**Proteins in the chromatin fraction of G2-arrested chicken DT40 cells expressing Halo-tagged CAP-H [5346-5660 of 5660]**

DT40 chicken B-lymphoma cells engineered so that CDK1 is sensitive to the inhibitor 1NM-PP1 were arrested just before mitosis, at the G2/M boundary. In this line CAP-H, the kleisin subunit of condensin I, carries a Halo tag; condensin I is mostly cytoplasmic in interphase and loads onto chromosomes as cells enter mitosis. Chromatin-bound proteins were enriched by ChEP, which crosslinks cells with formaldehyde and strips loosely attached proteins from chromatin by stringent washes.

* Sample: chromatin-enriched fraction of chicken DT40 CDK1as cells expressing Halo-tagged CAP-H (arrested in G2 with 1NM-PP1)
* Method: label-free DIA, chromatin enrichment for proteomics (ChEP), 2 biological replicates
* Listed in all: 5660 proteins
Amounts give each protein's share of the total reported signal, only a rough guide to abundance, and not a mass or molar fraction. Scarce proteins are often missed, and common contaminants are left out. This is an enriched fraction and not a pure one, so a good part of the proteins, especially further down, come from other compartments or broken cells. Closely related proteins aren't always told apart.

* LINS1 Lines homolog 1 — 2.4 ppm, detected in 1 of 2
* KLF8 KLF transcription factor 8 — 2.4 ppm
* MGRN1 E3 ubiquitin-protein ligase — 2.4 ppm, detected in 1 of 2
* SNTB2 Syntrophin beta 2 — 2.4 ppm, detected in 1 of 2
* WDR34 Dynein 2 intermediate chain 2 — 2.3 ppm, detected in 1 of 2
* TMEM38A Trimeric intracellular cation channel type A — 2.3 ppm, detected in 1 of 2
* GPATCH2L G-patch domain containing 2 like — 2.3 ppm, detected in 1 of 2
* COQ6 Ubiquinone biosynthesis monooxygenase COQ6, mitochondrial — 2.3 ppm, detected in 1 of 2
* TTLL5 Tubulin--tyrosine ligase-like protein 5 — 2.3 ppm, detected in 1 of 2
* GDE1 Glycerophosphodiester phosphodiesterase 1 — 2.3 ppm, detected in 1 of 2
* SLC12A2 Solute carrier family 12 member 2 — 2.3 ppm, detected in 1 of 2
* PHYHD1 Phytanoyl-CoA dioxygenase domain-containing protein 1 — 2.3 ppm, detected in 1 of 2
* RWDD1 RWD domain containing 1 — 2.3 ppm, detected in 1 of 2
* ALG6 Dolichyl pyrophosphate Man9GlcNAc2 alpha-1,3-glucosyltransferase — 2.3 ppm, detected in 1 of 2
* THEMIS2 CABIT domain-containing protein — 2.3 ppm, detected in 1 of 2
* NAA40 N-alpha-acetyltransferase 40 — 2.3 ppm, detected in 1 of 2
* TMEM183A Transmembrane protein 183A — 2.3 ppm, detected in 1 of 2
* DYM Dymeclin — 2.3 ppm, detected in 1 of 2
* COQ9 Ubiquinone biosynthesis protein — 2.3 ppm, detected in 1 of 2
* OTUD4 ubiquitinyl hydrolase 1 — 2.3 ppm, detected in 1 of 2
* SLC4A7 Anion exchange protein — 2.3 ppm, detected in 1 of 2
* ZFAT Zinc finger and AT-hook domain containing — 2.3 ppm, detected in 1 of 2
* USP40 Ubiquitin specific peptidase 40 — 2.3 ppm, detected in 1 of 2
* PDIK1L PDLIM1 interacting kinase 1 like — 2.3 ppm, detected in 1 of 2
* OSBP2 Oxysterol-binding protein — 2.3 ppm, detected in 1 of 2
* PXK PX domain containing serine/threonine kinase like — 2.2 ppm, detected in 1 of 2
* AARS2 Alanine--tRNA ligase — 2.2 ppm, detected in 1 of 2
* SLC6A9 Solute carrier family 6 member 9 — 2.2 ppm, detected in 1 of 2
* TLR2-2 Toll-like receptor 2 type-2 — 2.2 ppm, detected in 1 of 2
* WASL Wiskott-Aldrich syndrome like — 2.2 ppm, detected in 1 of 2
* MAN1B1 alpha-1,2-Mannosidase — 2.2 ppm, detected in 1 of 2
* LRCH2 Leucine rich repeats and calponin homology domain containing 2 — 2.2 ppm, detected in 1 of 2
* SEPTIN8 Septin — 2.2 ppm, detected in 1 of 2
* ZNF330 Zinc finger protein 330 — 2.2 ppm, detected in 1 of 2
* MOCS2 Molybdenum cofactor synthesis 2 — 2.2 ppm, detected in 1 of 2
* ATXN7L2 Ataxin 7 like 2 — 2.2 ppm, detected in 1 of 2
* HPS5 Hermansky-Pudlak syndrome 5 protein homolog — 2.2 ppm, detected in 1 of 2
* MTO1 Protein MTO1 homolog, mitochondrial — 2.2 ppm, detected in 1 of 2
* ERMARD ER membrane associated RNA degradation — 2.2 ppm, detected in 1 of 2
* PTGES2 Prostaglandin E synthase 2 — 2.2 ppm, detected in 1 of 2
* GOLT1B Golgi transport 1B — 2.2 ppm, detected in 1 of 2
* GNMT Glycine N-methyltransferase — 2.2 ppm, detected in 1 of 2
* SLF2 Coiled-coil SMC6 And NSE5 INteracting (CANIN) domain-containing protein — 2.2 ppm, detected in 1 of 2
* GLTP Glycolipid transfer protein — 2.1 ppm, detected in 1 of 2
* TRAPPC10 Trafficking protein particle complex subunit 10 — 2.1 ppm, detected in 1 of 2
* TMCO4 Transmembrane and coiled-coil domains 4 — 2.1 ppm, detected in 1 of 2
* ADAM17 ADAM metallopeptidase domain 17 — 2.1 ppm, detected in 1 of 2
* GTPBP2 GTP binding protein 2 — 2.1 ppm, detected in 1 of 2
* mboat2 Membrane-bound glycerophospholipid O-acyltransferase 2 — 2.1 ppm, detected in 1 of 2
* SNX9 Sorting nexin — 2.1 ppm, detected in 1 of 2
* DCAF12 DDB1- and CUL4-associated factor 12 — 2.1 ppm, detected in 1 of 2
* GRPEL2 GrpE like 2, mitochondrial — 2.1 ppm, detected in 1 of 2
* E2F5 E2F transcription factor 5 — 2.1 ppm, detected in 1 of 2
* NDUFAF3 NADH:ubiquinone oxidoreductase complex assembly factor 3 — 2.1 ppm, detected in 1 of 2
* ZNRF2 RING-type E3 ubiquitin transferase — 2.1 ppm, detected in 1 of 2
* DGKQ Diacylglycerol kinase — 2.1 ppm, detected in 1 of 2
* DST Dystonin — 2 ppm, detected in 1 of 2
* TOR2A Torsin — 2 ppm
* PTPRU Receptor-type tyrosine-protein phosphatase U — 2 ppm, detected in 1 of 2
* PKNOX2 PBX/knotted 1 homeobox 2 — 2 ppm, detected in 1 of 2
* COX16 Solute carrier family 8 member A3 — 2 ppm, detected in 1 of 2
* CLCC1 Chloride channel CLIC-like protein 1 — 2 ppm, detected in 1 of 2
* BIRC8 RING-type E3 ubiquitin transferase — 2 ppm, detected in 1 of 2
* MRPL47 Large ribosomal subunit protein uL29m — 2 ppm, detected in 1 of 2
* PPEF1 Serine/threonine-protein phosphatase — 2 ppm, detected in 1 of 2
* RAPGEF1 Rap guanine nucleotide exchange factor 1 — 2 ppm, detected in 1 of 2
* ABCC1 Multidrug resistance-associated protein 1 — 2 ppm, detected in 1 of 2
* ANKRD16 Ankyrin repeat domain 16 — 2 ppm, detected in 1 of 2
* FAM177A1 Family with sequence similarity 177 member A1 — 2 ppm, detected in 1 of 2
* TOR1A Torsin-1A — 2 ppm, detected in 1 of 2
* ZBTB34 Zinc finger and BTB domain containing 34 — 2 ppm, detected in 1 of 2
* CYGB Cytoglobin — 2 ppm, detected in 1 of 2
* JUN Transcription factor Jun — 2 ppm, detected in 1 of 2
* ACSF3 Acyl-CoA synthetase family member 3 — 2 ppm, detected in 1 of 2
* SYNE3 Spectrin repeat containing nuclear envelope family member 3 — 2 ppm, detected in 1 of 2
* ROBO1 Roundabout guidance receptor 1 — 2 ppm, detected in 1 of 2
* SETMAR Histone-lysine N-methyltransferase SETMAR — 2 ppm, detected in 1 of 2
* ZBTB46 Zinc finger and BTB domain containing 46 — 2 ppm, detected in 1 of 2
* RAD51D RAD51 paralog D — 2 ppm, detected in 1 of 2
* B4GALT7 Beta-1,4-galactosyltransferase — 2 ppm, detected in 1 of 2
* HSPBAP1 HSPB1 associated protein 1 — 2 ppm, detected in 1 of 2
* SELENOO Selenoprotein O — 2 ppm, detected in 1 of 2
* ECHDC2 Enoyl-CoA hydratase domain containing 2 — 2 ppm, detected in 1 of 2
* SEC11A Signal peptidase complex catalytic subunit SEC11A — 1.9 ppm, detected in 1 of 2
* LNPEP Leucyl and cystinyl aminopeptidase — 1.9 ppm, detected in 1 of 2
* RAB9B RAB9B, member RAS onco family — 1.9 ppm, detected in 1 of 2
* DNAJB14 DnaJ homolog subfamily B member 14 — 1.9 ppm, detected in 1 of 2
* CENPX Centromere protein X — 1.9 ppm, detected in 1 of 2
* TCP11L1 T-complex 11 like 1 — 1.9 ppm, detected in 1 of 2
* CTNNB1 Catenin beta-1 — 1.9 ppm
* KSR1 Kinase suppressor of ras 1 — 1.9 ppm, detected in 1 of 2
* LOC107050649 Adaptor related protein complex 1 subunit sigma 1 — 1.9 ppm, detected in 1 of 2
* CYBC1 Essential for reactive oxygen species protein — 1.9 ppm, detected in 1 of 2
* MARCKS Myristoylated alanine-rich C-kinase substrate — 1.9 ppm, detected in 1 of 2
* MAGI3 Membrane-associated guanylate kinase, WW and PDZ domain-containing protein 3 — 1.9 ppm, detected in 1 of 2
* ASAP2 ArfGAP with SH3 domain, ankyrin repeat and PH domain 2 — 1.9 ppm, detected in 1 of 2
* VDAC3 Voltage-dependent anion-selective channel protein 3 — 1.9 ppm, detected in 1 of 2
* KPNA5 Importin subunit alpha — 1.9 ppm, detected in 1 of 2
* CNIH1 Cornichon family AMPA receptor auxiliary protein 1 — 1.9 ppm, detected in 1 of 2
* NDUFB6 NADH dehydrogenase [ubiquinone] 1 beta subcomplex subunit 6 — 1.9 ppm, detected in 1 of 2
* DCTN5 Dynactin subunit 5 — 1.9 ppm, detected in 1 of 2
* SEC14L2 SEC14-like protein 2 — 1.9 ppm, detected in 1 of 2
* LOC426385 Protein kinase domain-containing protein — 1.9 ppm, detected in 1 of 2
* SLC25A17 Solute carrier family 25 member 17 — 1.9 ppm, detected in 1 of 2
* BLOC1S5 Biogenesis of lysosome-related organelles complex 1 subunit 5 — 1.9 ppm, detected in 1 of 2
* PRKAR1B Protein kinase cAMP-dependent type I regulatory subunit beta — 1.9 ppm, detected in 1 of 2
* MARCH6 RING-type E3 ubiquitin transferase — 1.9 ppm, detected in 1 of 2
* A0A8V1A1L7 Uncharacterized protein — 1.9 ppm, detected in 1 of 2
* CLPTM1L Lipid scramblase CLPTM1L — 1.8 ppm, detected in 1 of 2
* C11orf16 Chromosome 11 open reading frame 16 — 1.8 ppm, detected in 1 of 2
* SLF1 SMC5-SMC6 complex localization factor 1 — 1.8 ppm, detected in 1 of 2
* THAP6 THAP domain containing 9 — 1.8 ppm, detected in 1 of 2
* MRPL3 Large ribosomal subunit protein uL3m — 1.8 ppm, detected in 1 of 2
* MACIR Macrophage immunometabolism regulator — 1.8 ppm, detected in 1 of 2
* AICDA Activation induced cytidine deaminase — 1.8 ppm, detected in 1 of 2
* LOC426615 Uncharacterized protein — 1.8 ppm, detected in 1 of 2
* NAA20 N-alpha-acetyltransferase 20 — 1.8 ppm, detected in 1 of 2
* SLBP Stem-loop binding protein — 1.8 ppm, detected in 1 of 2
* ATP6AP1 ATPase H+ transporting accessory protein 1 — 1.8 ppm, detected in 1 of 2
* MAST3 non-specific serine/threonine protein kinase — 1.8 ppm, detected in 1 of 2
* THUMPD2 THUMP domain containing 2 — 1.8 ppm, detected in 1 of 2
* KRT18 Keratin 18 — 1.8 ppm, detected in 1 of 2
* LNPK Endoplasmic reticulum junction formation protein lunapark — 1.8 ppm, detected in 1 of 2
* KLHL5 Kelch like family member 5 — 1.7 ppm, detected in 1 of 2
* PANK3 Pantothenate kinase 3 — 1.7 ppm, detected in 1 of 2
* CUTC Copper homeostasis protein cutC homolog — 1.7 ppm, detected in 1 of 2
* ZNF467 C2H2-type domain-containing protein — 1.7 ppm, detected in 1 of 2
* ABCB7 Iron-sulfur clusters transporter ABCB7, mitochondrial — 1.7 ppm, detected in 1 of 2
* HPS4 HPS4 biogenesis of lysosomal organelles complex 3 subunit 2 — 1.7 ppm, detected in 1 of 2
* FRYL FRY like transcription coactivator — 1.7 ppm, detected in 1 of 2
* RPRD1A Regulation of nuclear pre-mRNA domain-containing protein 1A — 1.7 ppm, detected in 1 of 2
* RAP2A small monomeric GTPase — 1.7 ppm, detected in 1 of 2
* LRRC20 Leucine rich repeat containing 20 — 1.7 ppm, detected in 1 of 2
* LAPTM5 Lysosomal protein transmembrane 5 — 1.7 ppm, detected in 1 of 2
* RHOT2 Mitochondrial Rho GTPase 2 — 1.7 ppm, detected in 1 of 2
* ISCA2 Iron-sulfur cluster assembly 2 — 1.7 ppm, detected in 1 of 2
* DDIT4 DNA damage-inducible transcript 4 protein — 1.7 ppm, detected in 1 of 2
* SCAI Suppressor of cancer cell invasion — 1.7 ppm, detected in 1 of 2
* LOC107051846 Insulin receptor substrate 1 — 1.7 ppm, detected in 1 of 2
* ZP3 Zona pellucida sperm-binding protein 3 — 1.7 ppm, detected in 1 of 2
* MRPL55 39S ribosomal protein L55, mitochondrial — 1.6 ppm, detected in 1 of 2
* GPAT3 Glycerol-3-phosphate acyltransferase 3 — 1.6 ppm, detected in 1 of 2
* COMMD4 COMM domain containing 4 — 1.6 ppm, detected in 1 of 2
* NDUFAF4 NADH dehydrogenase [ubiquinone] 1 alpha subcomplex assembly factor 4 — 1.6 ppm, detected in 1 of 2
* SLC35B2 Adenosine 3'-phospho 5'-phosphosulfate transporter 1 — 1.6 ppm, detected in 1 of 2
* ICMT Protein-S-isoprenylcysteine O-methyltransferase — 1.6 ppm, detected in 1 of 2
* APMAP Adipocyte plasma membrane-associated protein — 1.6 ppm, detected in 1 of 2
* DER D-erythrulose reductase — 1.6 ppm, detected in 1 of 2
* KDELR2 ER lumen protein-retaining receptor 2 — 1.6 ppm, detected in 1 of 2
* SFMBT1 Scm like with four mbt domains 1 — 1.6 ppm, detected in 1 of 2
* QRSL1 Glutamyl-tRNA(Gln) amidotransferase subunit A, mitochondrial — 1.6 ppm, detected in 1 of 2
* RIC1 RIC1 homolog, RAB6A GEF complex partner 1 — 1.6 ppm, detected in 1 of 2
* SELENOS Selenoprotein S — 1.6 ppm, detected in 1 of 2
* ZBED1 Zinc finger BED-type containing 1 — 1.6 ppm, detected in 1 of 2
* ZBTB41 Zinc finger and BTB domain containing 41 — 1.6 ppm, detected in 1 of 2
* MRPS33 Small ribosomal subunit protein mS33 — 1.5 ppm, detected in 1 of 2
* EARS2 Nondiscriminating glutamyl-tRNA synthetase EARS2, mitochondrial — 1.5 ppm, detected in 1 of 2
* PSRC1 G2 and S phase-expressed protein 1 N-terminal domain-containing protein — 1.5 ppm, detected in 1 of 2
* A0A1L1RT72 N-acetylglucosaminyldiphosphodolichol N-acetylglucosaminyltransferase — 1.5 ppm, detected in 1 of 2
* LOC429518 Dedicator of cytokinesis protein 2 — 1.5 ppm, detected in 1 of 2
* GAREM1 GRB2 associated regulator of MAPK1 subtype 1 — 1.5 ppm, detected in 1 of 2
* MRPS6 Small ribosomal subunit protein bS6m — 1.5 ppm, detected in 1 of 2
* ANXA1 Annexin — 1.5 ppm, detected in 1 of 2
* DGKE Diacylglycerol kinase — 1.5 ppm, detected in 1 of 2
* HEXDC beta-N-acetylhexosaminidase — 1.5 ppm, detected in 1 of 2
* PKP4 Plakophilin 4 — 1.5 ppm, detected in 1 of 2
* LONP2 Lon protease homolog 2, peroxisomal — 1.5 ppm, detected in 1 of 2
* C4 Complement 4 — 1.5 ppm, detected in 1 of 2
* PITHD1 PITH domain containing 1 — 1.5 ppm, detected in 1 of 2
* ALG10 Dol-P-Glc:Glc(2)Man(9)GlcNAc(2)-PP-Dol alpha-1,2-glucosyltransferase — 1.5 ppm, detected in 1 of 2
* DERL2 Derlin — 1.4 ppm, detected in 1 of 2
* ITGB2 Integrin beta — 1.4 ppm, detected in 1 of 2
* METTL21A Protein N-lysine methyltransferase METTL21A — 1.4 ppm, detected in 1 of 2
* EEF2KMT Eukaryotic elongation factor 2 lysine methyltransferase — 1.4 ppm, detected in 1 of 2
* EIF4EBP1 Eukaryotic translation initiation factor 4E binding protein 1 — 1.4 ppm, detected in 1 of 2
* TYW3 tRNA wybutosine-synthesizing protein 3 homolog — 1.4 ppm, detected in 1 of 2
* CD74 CD74 molecule — 1.4 ppm, detected in 1 of 2
* YBX3 Y-box binding protein 3 — 1.4 ppm, detected in 1 of 2
* NDUFA8 NADH dehydrogenase [ubiquinone] 1 alpha subcomplex subunit 8 — 1.4 ppm, detected in 1 of 2
* ZDHHC17 Palmitoyltransferase — 1.4 ppm, detected in 1 of 2
* OGFOD2 2-oxoglutarate and iron dependent oxygenase domain containing 2 — 1.4 ppm, detected in 1 of 2
* KLHDC1 Kelch domain containing 1 — 1.3 ppm, detected in 1 of 2
* LMBR1 Limb region 1 protein homolog — 1.3 ppm, detected in 1 of 2
* TMEM87B Transmembrane protein 87A — 1.3 ppm, detected in 1 of 2
* CCDC171 Coiled-coil domain containing 171 — 1.3 ppm, detected in 1 of 2
* KCTD14 Potassium channel tetramerization domain containing 14 — 1.3 ppm, detected in 1 of 2
* NDUFA2 NADH dehydrogenase [ubiquinone] 1 alpha subcomplex subunit 2 — 1.3 ppm, detected in 1 of 2
* BNIP2 BCL2 interacting protein 2 — 1.3 ppm, detected in 1 of 2
* C8orf37 Cilia- and flagella-associated protein 418 — 1.3 ppm, detected in 1 of 2
* SSH2 protein-serine/threonine phosphatase — 1.3 ppm, detected in 1 of 2
* PPCDC Phosphopantothenoylcysteine decarboxylase — 1.3 ppm, detected in 1 of 2
* NDUFAB1 Acyl carrier protein — 1.3 ppm, detected in 1 of 2
* TOR1B Torsin family 1 member B — 1.3 ppm, detected in 1 of 2
* KMT5B [histone H4]-N-methyl-L-lysine20 N-methyltransferase KMT5B — 1.3 ppm, detected in 1 of 2
* GOLGA7 Golgin subfamily A member 7 — 1.3 ppm, detected in 1 of 2
* SLC25A32 Solute carrier family 25 member 32 — 1.3 ppm, detected in 1 of 2
* NDUFAF5 Arginine-hydroxylase NDUFAF5, mitochondrial — 1.3 ppm, detected in 1 of 2
* FBXL15 F-box and leucine rich repeat protein 15 — 1.3 ppm, detected in 1 of 2
* RUNDC1 RUN domain containing 1 — 1.3 ppm, detected in 1 of 2
* ABCB8 Mitochondrial potassium channel ATP-binding subunit — 1.3 ppm, detected in 1 of 2
* ATP5F1AW ATP synthase subunit alpha — 1.3 ppm, detected in 1 of 2
* DOLPP1 Dolichyldiphosphatase — 1.3 ppm, detected in 1 of 2
* ESRRG Estrogen related receptor gamma — 1.3 ppm, detected in 1 of 2
* CCDC51 Coiled-coil domain-containing protein 51 — 1.2 ppm, detected in 1 of 2
* USPL1 Ubiquitin specific peptidase like 1 — 1.2 ppm, detected in 1 of 2
* GKAP1 G kinase anchoring protein 1 — 1.2 ppm, detected in 1 of 2
* CAMKK1 Calcium/calmodulin dependent protein kinase kinase 1 — 1.2 ppm, detected in 1 of 2
* BCKDHB 3-methyl-2-oxobutanoate dehydrogenase (2-methylpropanoyl-transferring) — 1.2 ppm, detected in 1 of 2
* SPSB3 SPRY domain-containing SOCS box protein 3 — 1.2 ppm, detected in 1 of 2
* PSMG1 Proteasome assembly chaperone 1 — 1.2 ppm, detected in 1 of 2
* MYBL1 Myb-related protein A — 1.2 ppm, detected in 1 of 2
* BANK1 B cell scaffold protein with ankyrin repeats 1 — 1.2 ppm, detected in 1 of 2
* HSCB HscB mitochondrial iron-sulfur cluster cochaperone — 1.2 ppm, detected in 1 of 2
* DCP2 Decapping mRNA 2 — 1.2 ppm, detected in 1 of 2
* B3GALT6 Hexosyltransferase — 1.2 ppm, detected in 1 of 2
* ELOVL6 Very long chain fatty acid elongase 6 — 1.2 ppm, detected in 1 of 2
* A0A8V0Y4H3 2-ketogluconate reductase — 1.2 ppm, detected in 1 of 2
* MPC2 Mitochondrial pyruvate carrier — 1.2 ppm, detected in 1 of 2
* PXMP4 Peroxisomal membrane protein 4 — 1.1 ppm, detected in 1 of 2
* ALPL Alkaline phosphatase — 1.1 ppm, detected in 1 of 2
* TXNDC11 Thioredoxin domain containing 11 — 1.1 ppm, detected in 1 of 2
* STK17B Serine/threonine kinase 17b — 1.1 ppm, detected in 1 of 2
* SERPINB1 Serpin family B member 1 — 1.1 ppm, detected in 1 of 2
* PEX6 Peroxisomal ATPase PEX6 — 1.1 ppm, detected in 1 of 2
* RMDN1 Regulator of microtubule dynamics protein 1 — 1.1 ppm, detected in 1 of 2
* C18orf32 CR032 protein — 1.1 ppm, detected in 1 of 2
* PM20D1 Peptidase M20 domain containing 1 — 1.1 ppm, detected in 1 of 2
* SLC25A24 Solute carrier family 25 member 24 — 1.1 ppm, detected in 1 of 2
* TIMM17B Translocase of inner mitochondrial membrane 17 homolog B (yeast) — 1.1 ppm, detected in 1 of 2
* DICER1 Endoribonuclease Dicer — 1.1 ppm, detected in 1 of 2
* OXA1L Membrane insertase YidC/Oxa/ALB C-terminal domain-containing protein — 1.1 ppm, detected in 1 of 2
* CDKN2A Cyclin-dependent kinase inhibitor 2A (melanoma, p16, inhibits CDK4) — 1 ppm, detected in 1 of 2
* NCKAP1 Nck-associated protein 1 — 1 ppm, detected in 1 of 2
* A0A8V0XU22 Little elongation complex subunit 1 C-terminal domain-containing protein — 1 ppm, detected in 1 of 2
* IP6K1 Kinase — 1 ppm, detected in 1 of 2
* HDHD2 Haloacid dehalogenase-like hydrolase domain-containing protein 2 — 1 ppm
* RASSF5 Ras association domain family member 5 — 1 ppm, detected in 1 of 2
* RNFT1 E3 ubiquitin-protein ligase RNFT1 — 1 ppm, detected in 1 of 2
* STARD5 StAR related lipid transfer domain containing 5 — 1 ppm, detected in 1 of 2
* HPS1 HPS1, biosis of lysosomal organelles complex 3 subunit 1 — 1 ppm, detected in 1 of 2
* AMD1 S-adenosylmethionine decarboxylase proenzyme — 1 ppm, detected in 1 of 2
* WRB Guided entry of tail-anchored proteins factor 1 — 1 ppm, detected in 1 of 2
* FAM117B Family with sequence similarity 117 member B — 1 ppm, detected in 1 of 2
* C14orf159 D-glutamate cyclase — 0.99 ppm, detected in 1 of 2
* TMEM65 Transmembrane protein 65 — 0.97 ppm, detected in 1 of 2
* AP4S1 AP complex subunit sigma — 0.97 ppm, detected in 1 of 2
* FAM199X Family with sequence similarity 199, X-linked — 0.97 ppm, detected in 1 of 2
* RASA4B RAS p21 protein activator 4B — 0.97 ppm, detected in 1 of 2
* PAPD7 Poly(A) RNA polymerase D7, non-canonical — 0.96 ppm, detected in 1 of 2
* NIPSNAP3A NIPSNAP domain-containing protein — 0.95 ppm, detected in 1 of 2
* SLC26A5 Prestin — 0.95 ppm, detected in 1 of 2
* IGFBP2 Insulin like growth factor binding protein 2 — 0.94 ppm, detected in 1 of 2
* ENPEP Aminopeptidase — 0.93 ppm, detected in 1 of 2
* C1GALT1 Glycoprotein-N-acetylgalactosamine 3-beta-galactosyltransferase 1 — 0.92 ppm, detected in 1 of 2
* RUBCNL Rubicon like autophagy enhancer — 0.92 ppm, detected in 1 of 2
* SDHC Succinate dehydrogenase complex subunit C — 0.91 ppm, detected in 1 of 2
* MT-ND1 NADH-ubiquinone oxidoreductase chain 1 — 0.91 ppm, detected in 1 of 2
* KIAA0513 KIAA0513 — 0.9 ppm, detected in 1 of 2
* GTPBP6 GTP binding protein 6 (putative) — 0.9 ppm, detected in 1 of 2
* LOC121108947 medium-chain acyl-CoA dehydrogenase — 0.89 ppm, detected in 1 of 2
* MT-ND2 NADH-ubiquinone oxidoreductase chain 2 — 0.89 ppm, detected in 1 of 2
* UQCRFS1 Cytochrome b-c1 complex subunit Rieske, mitochondrial — 0.88 ppm, detected in 1 of 2
* TMEM168 Transmembrane protein 168 — 0.88 ppm, detected in 1 of 2
* DERA deoxyribose-phosphate aldolase — 0.86 ppm, detected in 1 of 2
* ABCD4 ATP binding cassette subfamily D member 4 — 0.86 ppm, detected in 1 of 2
* PRPSAP2 Phosphoribosyl pyrophosphate synthase-associated protein 2 — 0.85 ppm, detected in 1 of 2
* PIK3CD phosphatidylinositol-4,5-bisphosphate 3-kinase — 0.83 ppm, detected in 1 of 2
* KIAA0100 Bridge-like lipid transfer protein family member 2 — 0.82 ppm, detected in 1 of 2
* F1P137 Methionine--tRNA ligase, mitochondrial — 0.81 ppm, detected in 1 of 2
* ANKRD13B Ankyrin repeat domain 13B — 0.81 ppm, detected in 1 of 2
* FBXO45 F-box/SPRY domain-containing protein 1 — 0.79 ppm, detected in 1 of 2
* CMC1 COX assembly mitochondrial protein — 0.78 ppm, detected in 1 of 2
* ARL15 ADP ribosylation factor like GTPase 15 — 0.78 ppm, detected in 1 of 2
* TFB1M rRNA adenine N(6)-methyltransferase — 0.78 ppm, detected in 1 of 2
* CD44 CD44 antigen — 0.77 ppm, detected in 1 of 2
* MVB12B Multivesicular body subunit 12B — 0.76 ppm, detected in 1 of 2
* PNPLA6 Patatin like phospholipase domain containing 6 — 0.76 ppm, detected in 1 of 2
* MLLT6 MLLT6, PHD finger containing — 0.75 ppm, detected in 1 of 2
* MAPKAP1 Target of rapamycin complex 2 subunit MAPKAP1 — 0.75 ppm, detected in 1 of 2
* DTWD2 tRNA-uridine aminocarboxypropyltransferase — 0.74 ppm, detected in 1 of 2
* A0A8V0X900 Ribonuclease H — 0.74 ppm, detected in 1 of 2
* NPM2 Nucleophosmin/nucleoplasmin 2 — 0.73 ppm, detected in 1 of 2
* MYO10 Myosin X — 0.72 ppm, detected in 1 of 2
* LOC121110775 Ig-like domain-containing protein — 0.72 ppm, detected in 1 of 2
* MAP3K5 mitogen-activated protein kinase kinase kinase — 0.72 ppm, detected in 1 of 2
* MCAT Malonyl-CoA-acyl carrier protein transacylase — 0.71 ppm, detected in 1 of 2
* RALGAPB Ral GTPase activating protein non-catalytic beta subunit — 0.7 ppm, detected in 1 of 2
* DPP8 Dipeptidyl peptidase 8 — 0.69 ppm, detected in 1 of 2
* LAMTOR1 Ragulator complex protein LAMTOR1 — 0.66 ppm, detected in 1 of 2
* RFT1 Protein RFT1 homolog — 0.65 ppm, detected in 1 of 2
* NAAA N-acylethanolamine-hydrolyzing acid amidase — 0.59 ppm, detected in 1 of 2
* CCDC82 Coiled-coil domain containing 82 — 0.59 ppm, detected in 1 of 2
* TBC1D22B TBC1 domain family member 22B — 0.57 ppm, detected in 1 of 2
* PIGX Phosphatidylinositol-glycan biosynthesis class X protein — 0.55 ppm, detected in 1 of 2
* MIDN Midnolin — 0.55 ppm, detected in 1 of 2
* A0A8V1A872 Zinc finger protein 777 — 0.51 ppm, detected in 1 of 2
* TUBE1 Tubulin epsilon 1 — 0.51 ppm, detected in 1 of 2
* VPS37B VPS37B subunit of ESCRT-I — 0.49 ppm, detected in 1 of 2
* MTRR Methionine synthase reductase — 0.49 ppm, detected in 1 of 2
* CMIP C-Maf inducing protein — 0.48 ppm, detected in 1 of 2
* ARL16 ADP ribosylation factor like GTPase 16 — 0.48 ppm, detected in 1 of 2
* PCCB Propionyl-CoA carboxylase beta chain, mitochondrial — 0.44 ppm, detected in 1 of 2
* GAS8 Dynein regulatory complex subunit 4 — 0.43 ppm, detected in 1 of 2
* KPNA7 Importin subunit alpha — 0.39 ppm, detected in 1 of 2
* TEDC1 Tubulin epsilon and delta complex 1 — 0.39 ppm, detected in 1 of 2
* SLC38A2 Sodium-coupled neutral amino acid symporter 2 — 0.39 ppm, detected in 1 of 2
* MRPL20 Mitochondrial ribosomal protein L20 — 0.38 ppm, detected in 1 of 2
* ZNF410 Zinc finger protein 410 — 0.36 ppm, detected in 1 of 2
* PAN2 PAN2-PAN3 deadenylation complex catalytic subunit PAN2 — 0.34 ppm, detected in 1 of 2
* COA7 Cytochrome c oxidase assembly factor 7 — 0.26 ppm, detected in 1 of 2
* COL23A1 Collagen alpha-1(XXIII) chain — 0.26 ppm, detected in 1 of 2
* PKIG Protein kinase (cAMP-dependent, catalytic) inhibitor gamma — 0.24 ppm, detected in 1 of 2
* VPREB3 V-set pre-B cell surrogate light chain 3 — 0.18 ppm, detected in 1 of 2
* LOC121106913 Ral guanine nucleotide dissociation stimulator like 2 — 0.15 ppm, detected in 1 of 2
* TBC1D20 TBC1 domain family member 20 — 0.094 ppm, detected in 1 of 2